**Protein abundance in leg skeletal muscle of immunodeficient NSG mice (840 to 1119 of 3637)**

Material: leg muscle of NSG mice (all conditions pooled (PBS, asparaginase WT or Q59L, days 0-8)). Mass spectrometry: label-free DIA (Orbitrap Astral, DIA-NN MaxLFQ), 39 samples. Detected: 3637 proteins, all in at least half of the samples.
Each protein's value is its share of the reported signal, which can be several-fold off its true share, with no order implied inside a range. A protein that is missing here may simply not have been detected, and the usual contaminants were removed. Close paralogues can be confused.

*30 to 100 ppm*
sn-1-specific diacylglycerol lipase ABHD11 (Abhd11)
Actin-binding LIM protein 2 (Ablim2)
3-ketoacyl-CoA thiolase A, peroxisomal (Acaa1a)
Acyl-Coenzyme A dehydrogenase family, member 12 (Acad12)
Isobutyryl-CoA dehydrogenase, mitochondrial (Acad8)
Complex I assembly factor ACAD9, mitochondrial (Acad9)
Cytoplasmic aconitate hydratase (Aco1)
Lysophosphatidic acid phosphatase type 6 (Acp6)
Alpha-centractin (Actr1a)
Actin-related protein 3 (Actr3)
Aminoacylase-1 (Acy1)
Adenosine kinase (Adk)
Proteasomal ubiquitin receptor ADRM1 (Adrm1)
Aminoacyl tRNA synthase complex-interacting multifunctional protein 2 (Aimp2)
Aflatoxin B1 aldehyde reductase member 2 (Akr7a2)
Amine oxidase [copper-containing] 3 (Aoc3)
AP-1 complex subunit beta-1 (Ap1b1)
Serum amyloid P-component (Apcs)
MICOS complex subunit Mic27 (Apool)
ADP-ribosylation factor-like protein 3 (Arl3)
Damage-control phosphatase ARMT1 (Armt1)
Actin-related protein 2/3 complex subunit 2 (Arpc2)
Actin-related protein 2/3 complex subunit 3 (Arpc3)
Actin-related protein 2/3 complex subunit 5-like protein (Arpc5l)
Aspartoacylase (Aspa)
Sodium/potassium-transporting ATPase subunit beta-1 (Atp1b1)
Sodium/potassium-transporting ATPase subunit beta-2 (Atp1b2)
V-type proton ATPase subunit E 1 (Atp6v1e1)
Bcl-2-like protein 13 (Bcl2l13)
Flavin reductase (NADPH) (Blvrb)
Caldesmon 1 (Cald1)
Cullin-associated NEDD8-dissociated protein 2 (Cand2)
Calpain-3 (Capn3)
F-actin-capping protein subunit alpha-1 (Capza1)
Carbonyl reductase [NADPH] 2 (Cbr2)
T-complex protein 1 subunit delta (Cct4)
T-complex protein 1 subunit epsilon (Cct5)
T-complex protein 1 subunit zeta (Cct6a)
T-complex protein 1 subunit eta (Cct7)
Cell division control protein 42 homolog (Cdc42)
CDP-diacylglycerol--inositol 3-phosphatidyltransferase (Cdipt)
Rab proteins geranylgeranyltransferase component A 1 (Chm)
Cold-inducible RNA-binding protein (Cirbp)
Clathrin light chain A (Clta)
Clathrin heavy chain 1 (Cltc)
Clusterin (Clu)
Cytochrome c oxidase assembly factor 7 (Coa7)
Collagen alpha-1(V) chain (Col5a1)
Collagen alpha-1(VI) chain (Col6a1)
COP9 signalosome complex subunit 4 (Cops4)
COP9 signalosome complex subunit 5 (Cops5)
COP9 signalosome complex subunit 6 (Cops6)
Ubiquinone biosynthesis monooxygenase COQ6, mitochondrial (Coq6)
Copine-3 (Cpne3)
Adapter molecule crk (Crk)
Peroxisomal carnitine O-octanoyltransferase (Crot)
Quinone oxidoreductase (Cryz)
Casein kinase II subunit alpha (Csnk2a1)
Cysteine and glycine-rich protein 1 (Csrp1)
Cystatin-B (Cstb)
Cullin-4A (Cul4a)
Cytochrome b5 (Cyb5a)
NADH-cytochrome b5 reductase 3 (Cyb5r3)
Dystroglycan 1 (Dag1)
DDB1- and CUL4-associated factor 8 (Dcaf8)
N(G),N(G)-dimethylarginine dimethylaminohydrolase 1 (Ddah1)
Spliceosome RNA helicase Ddx39b (Ddx39b)
D-glutamate cyclase, mitochondrial (Dglucy)
Dehydrogenase/reductase SDR family member 7C (Dhrs7c)
DnaJ homolog subfamily B member 4 (Dnajb4)
DnaJ homolog subfamily C member 3 (Dnajc3)
Dipeptidyl peptidase 3 (Dpp3)
D-aminoacyl-tRNA deacylase 2 (Dtd2)
Dystrobrevin alpha (Dtna)
Dual specificity phosphatase 29 (Dusp29)
Dynein light chain roadblock-type 1 (Dynlrb1)
Dysferlin (Dysf)
Endothelial differentiation-related factor 1 (Edf1)
EH domain-containing protein 1 (Ehd1)
Eukaryotic translation initiation factor 2 subunit 2 (Eif2s2)
Eukaryotic translation initiation factor 2 subunit 3, X-linked (Eif2s3x)
Eukaryotic translation initiation factor 3 subunit B (Eif3b)
Eukaryotic translation initiation factor 3 subunit I (Eif3i)
Elongin-C (Eloc)
Protein 4.1 (Epb41)
Bifunctional epoxide hydrolase 2 (Ephx2)
Enhancer of rudimentary homolog (Erh)
Endoplasmic reticulum resident protein 29 (Erp29)
Endoplasmic reticulum resident protein 44 (Erp44)
RNA-binding protein EWS (Ewsr1)
Prothrombin (F2)
Fumarylacetoacetase (Fah)
Protein FAM136A (Fam136a)
Phenylalanine--tRNA ligase beta subunit (Farsb)
Fatty acid synthase (Fasn)
FAT atypical cadherin 1 (Fat1)
Ferrochelatase, mitochondrial (Fech)
Mitochondrial fission 1 protein (Fis1)
Fibromodulin (Fmod)
Fructosamine-3-kinase (Fn3k)
Protein farnesyltransferase/geranylgeranyltransferase type-1 subunit alpha (Fnta)
Ferritin heavy chain (Fth1)
RNA-binding protein FXR2 (Fxr2)
Trifunctional purine biosynthetic protein adenosine-3 (Gart)
Dynein regulatory complex subunit 4 (Gas8)
Glutaryl-CoA dehydrogenase, mitochondrial (Gcdh)
Guanine deaminase (Gda)
GDP-L-fucose synthase (Gfus)
Dihydroxyacetone phosphate acyltransferase (Gnpat)
Glucosamine-6-phosphate deaminase 1 (Gnpda1)
Glycerol-3-phosphate dehydrogenase 1-like protein (Gpd1l)
GrpE protein homolog 1, mitochondrial (Grpel1)
Eukaryotic peptide chain release factor GTP-binding subunit ERF3A (Gspt1)
Histidine--tRNA ligase, cytoplasmic (Hars1)
Haloacid dehalogenase-like hydrolase domain-containing 5 (Hdhd5)
Hydroxymethylglutaryl-CoA lyase, mitochondrial (Hmgcl)
Heterogeneous nuclear ribonucleoprotein D-like (Hnrnpdl)
Heterogeneous nuclear ribonucleoprotein L (Hnrnpl)
Heterogeneous nuclear ribonucleoprotein U (Hnrnpu)
Haptoglobin (Hp)
Histidine rich calcium binding protein (Hrc)
Hydroxysteroid dehydrogenase-like protein 2 (Hsdl2)
Heat shock protein beta-3 (Hspb3)
Hypoxia up-regulated protein 1 (Hyou1)
Isoleucine--tRNA ligase, mitochondrial (Iars2)
Islet cell autoantigen 1 (Ica1)
Indolethylamine N-methyltransferase (Inmt)
Iron-sulfur cluster assembly enzyme ISCU (Iscu)
Lysine--tRNA ligase (Kars1)
Keratocan (Kera)
Far upstream element-binding protein 2 (Khsrp)
Chromosome-associated kinesin KIF4 (Kif4)
Kinesin light chain 2 (Klc2)
Importin subunit alpha-4 (Kpna3)
Krev interaction trapped protein 1 (Krit1)
Kynurenine--oxoglutarate transaminase 1 (Kyat1)
Laminin subunit gamma-1 (Lamc1)
Ragulator complex protein LAMTOR5 (Lamtor5)
Glutathione S-transferase LANCL1 (Lancl1)
Leucine--tRNA ligase, cytoplasmic (Lars1)
Galectin-related protein (Lgalsl)
LIM and calponin homology domains-containing protein 1 (Limch1)
LIM and cysteine-rich domains protein 1 (Lmcd1)
Lamin-B2 (Lmnb2)
Amine oxidase [flavin-containing] B (Maob)
Dual specificity mitogen-activated protein kinase kinase 2 (Map2k2)
Mitochondrial antiviral-signaling protein (Mavs)
Methylcrotonoyl-CoA carboxylase beta chain, mitochondrial (Mccc2)
Magnesium-dependent phosphatase 1 (Mdp1)
Methionine aminopeptidase 1 (Metap1)
Monoglyceride lipase (Mgll)
Microsomal glutathione S-transferase 1 (Mgst1)
Glutathione S-transferase 3, mitochondrial (Mgst3)
Protein MIX23 (Mix23)
Muscular LMNA-interacting protein (Mlip)
Methylmalonyl-CoA mutase, mitochondrial (Mmut)
Mitochondrial peptide methionine sulfoxide reductase (Msra)
Mitochondrial carrier homolog 2 (Mtch2)
Protein LYRIC (Mtdh)
Myeloid-derived growth factor (Mydgf)
Myosin light chain 4 (Myl4)
Myomesin-3 (Myom3)
Nucleosome assembly protein 1-like 1 (Nap1l1)
Gamma-soluble NSF attachment protein (Napg)
NADH dehydrogenase [ubiquinone] 1 alpha subcomplex subunit 2 (Ndufa2)
NADH dehydrogenase (ubiquinone) complex I, assembly factor 6 (Ndufaf6)
E3 ubiquitin-protein ligase NEDD4 (Nedd4)
Neurofilament medium polypeptide (Nefm)
Cysteine desulfurase (Nfs1)
Omega-amidase NIT2 (Nit2)
Ribosyldihydronicotinamide dehydrogenase [quinone] (Nqo2)
Nuclear migration protein nudC (Nudc)
Nucleoredoxin (Nxn)
Dynamin-like GTPase OPA1, mitochondrial (Opa1)
Ubiquitin thioesterase OTUB1 (Otub1)
Oxidation resistance protein 1 (Oxr1)
Serine/threonine-protein kinase OSR1 (Oxsr1)
Protein kinase C and casein kinase substrate in neurons protein 2 (Pacsin2)
Bifunctional phosphoribosylaminoimidazole carboxylase/phosphoribosylaminoimidazole succinocarboxamide synthetase (Paics)
Polyadenylate-binding protein-interacting protein 1 (Paip1)
Palladin (Palld)
PEST proteolytic signal-containing nuclear protein (Pcnp)
[Pyruvate dehydrogenase (acetyl-transferring)] kinase isozyme 2, mitochondrial (Pdk2)
Peroxisomal biogenesis factor 19 (Pex19)
Prefoldin subunit 2 (Pfdn2)
ATP-dependent 6-phosphofructokinase, platelet type (Pfkp)
Glucose 1,6-bisphosphate synthase (Pgm2l1)
Phosphoglucomutase-like protein 5 (Pgm5)
5-phosphohydroxy-L-lysine phospho-lyase (Phykpl)
cAMP-dependent protein kinase inhibitor alpha (Pkia)
Perilipin-1 (Plin1)
Phosphomannomutase 2 (Pmm2)
Mitochondrial-processing peptidase subunit alpha (Pmpca)
Mitochondrial-processing peptidase subunit beta (Pmpcb)
Purine nucleoside phosphorylase (Pnp)
Pyridoxine-5'-phosphate oxidase (Pnpo)
Serum paraoxonase/lactonase 3 (Pon3)
Inorganic pyrophosphatase 2, mitochondrial (Ppa2)
Peptidyl-prolyl cis-trans isomerase D (Ppid)
Protein phosphatase 1H (Ppm1h)
Serine/threonine-protein phosphatase PP1-alpha catalytic subunit (Ppp1ca)
Protein phosphatase 1 regulatory subunit 12B (Ppp1r12b)
5'-AMP-activated protein kinase catalytic subunit alpha-2 (Prkaa2)
Glucosidase 2 subunit beta (Prkcsh)
Protein arginine N-methyltransferase 1 (Prmt1)
26S proteasome regulatory subunit 4 (Psmc1)
26S proteasome non-ATPase regulatory subunit 11 (Psmd11)
26S proteasome non-ATPase regulatory subunit 13 (Psmd13)
26S proteasome non-ATPase regulatory subunit 3 (Psmd3)
26S proteasome non-ATPase regulatory subunit 9 (Psmd9)
N-acetyltaurine hydrolase (Pter)
Serine/threonine-protein phosphatase 2A activator (Ptpa)
Ras-related protein Rab-11B (Rab11b)
Ras-related protein Rab-5A (Rab5a)
RNA binding protein fox-1 homolog 1 (Rbfox1)
RNA-binding protein 38 (Rbm38)
Retinol-binding protein 4 (Rbp4)
Oligoribonuclease, mitochondrial (Rexo2)
Aminopeptidase B (Rnpep)
Ribose-5-phosphate isomerase (Rpia)
Large ribosomal subunit protein uL16 (Rpl10)
Large ribosomal subunit protein uL1 (Rpl10a)
Large ribosomal subunit protein uL11 (Rpl12)
Large ribosomal subunit protein uL14 (Rpl23)
Large ribosomal subunit protein eL27 (Rpl27)
Large ribosomal subunit protein uL29 (Rpl35)
Large ribosomal subunit protein uL30 (Rpl7)
Large ribosomal subunit protein uL6 (Rpl9)
Ras suppressor protein 1 (Rsu1)
Retrotransposon-like protein 1 (Rtl1)
Phosphatidylinositol-3-phosphatase SAC1 (Sacm1l)
Secernin-2 (Scrn2)
Septin-11 (Septin11)
Serpin H1 (Serpinh1)
Histone-lysine N-methyltransferase SETD7 (Setd7)
Splicing factor, proline- and glutamine-rich (Sfpq)
Adapter Sh3bgrl (Sh3bgrl)
SH3 domain-binding glutamic acid-rich-like protein 3 (Sh3bgrl3)
ADP/ATP translocase 4 (Slc25a31)
Gamma-synuclein (Sncg)
Staphylococcal nuclease domain-containing protein 1 (Snd1)
U1 small nuclear ribonucleoprotein 70 kDa (Snrnp70)
Small nuclear ribonucleoprotein E (Snrpe)
Beta-1-syntrophin (Sntb1)
Extracellular superoxide dismutase [Cu-Zn] (Sod3)
Spectrin beta chain, non-erythrocytic 1 (Sptbn1)
Sorcin (Sri)
Serine/arginine-rich splicing factor 1 (Srsf1)
Protein SGT1 homolog (Sugt1)
Small ubiquitin-related modifier 1 (Sumo1)
Translational activator of cytochrome c oxidase 1 (Taco1)
T-complex protein 1 subunit alpha (Tcp1)
TFG protein (Tfg)
Thimet oligopeptidase (Thop1)
Mitochondrial import inner membrane translocase subunit Tim8 A (Timm8a1)
Talin-1 (Tln1)
Lamina-associated polypeptide 2, isoforms alpha/zeta (Tmpo)
Troponin I, slow skeletal muscle (Tnni1)
Troponin T, slow skeletal muscle (Tnnt1)
Tensin-1 (Tns1)
Toll-interacting protein (Tollip)
Mitochondrial import receptor subunit TOM22 homolog (Tomm22)
Tumor protein D54 (Tpd52l2)
Tripeptidyl-peptidase 2 (Tpp2)
Tubulin polymerization-promoting protein family member 3 (Tppp3)
Transcription intermediary factor 1-beta (Trim28)
Beta-taxilin (Txlnb)
Thioredoxin domain-containing protein 5 (Txndc5)
Uveal autoantigen with coiled-coil domains and ankyrin repeats (Uaca)
NEDD8-conjugating enzyme Ubc12 (Ube2m)
Ubiquitin-protein ligase E3A (Ube3a)
Ubiquitin recognition factor in ER-associated degradation protein 1 (Ufd1)
UDP-glucose:glycoprotein glucosyltransferase 1 (Uggt1)
Ubiquinol-cytochrome-c reductase complex assembly factor 3 (Uqcc3)
Ubiquitin carboxyl-terminal hydrolase 14 (Usp14)
Ubiquitin carboxyl-terminal hydrolase 15 (Usp15)
Vacuolar protein sorting-associated protein 26A (Vps26a)
Ribosome biogenesis protein WDR12 (Wdr12)
Xanthine dehydrogenase/oxidase (Xdh)
Zyxin (Zyx)